## CAP1 (Adenylyl cyclase-associated protein) in Canis lupus

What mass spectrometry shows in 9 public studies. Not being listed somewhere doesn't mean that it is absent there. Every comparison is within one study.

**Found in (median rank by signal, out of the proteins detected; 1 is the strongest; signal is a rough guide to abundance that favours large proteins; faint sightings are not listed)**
- endothelial colony-forming cells — #160 of 7200 (1 study)
- SI-6 cells (Canis lupus familiaris with Influenza A virus) — #730 of 1300 (1 study)
- MDCK cells (Canis lupus familiaris with Influenza A virus) — #750 of 1300 (1 study)
- mammary tumor — #960 of 2000 (1 study)

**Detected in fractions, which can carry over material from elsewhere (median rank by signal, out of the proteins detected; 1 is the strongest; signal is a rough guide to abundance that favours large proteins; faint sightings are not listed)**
- duodenum, mucus — #160 of 3300 (1 study)
- jejunum, mucus — #170 of 3500 (1 study)
- ileum, mucus — #160 of 3100 (1 study)
- proximal colon, mucus — #190 of 3200 (1 study)
- distal colon, mucus — #220 of 3600 (1 study)
- cecum, mucus — #200 of 2700 (1 study)
- adipose-derived mesenchymal stem cells, culture medium — #130 of 770 (1 study)
- MDCK cells, extracellular vesicles — #150 of 680 (2 studies, 90 to 200)

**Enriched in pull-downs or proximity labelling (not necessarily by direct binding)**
- Pals1-APEX2-EGFP with H2O2 (0 min) vs no-peroxide control [streptavidin pull-downs of APEX2 proximity-labelled proteins from MDCK-II cells]: 4.8x (n=3)

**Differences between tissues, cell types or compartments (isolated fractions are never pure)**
- SEC fraction 3 (EV-enriched) vs intact CSF [pooled cerebrospinal fluid from dogs]: quantified only in SEC fraction 3 (n=3)
- SEC fraction 3 vs SEC fraction 4 [pooled cerebrospinal fluid from dogs]: 19x higher (n=3)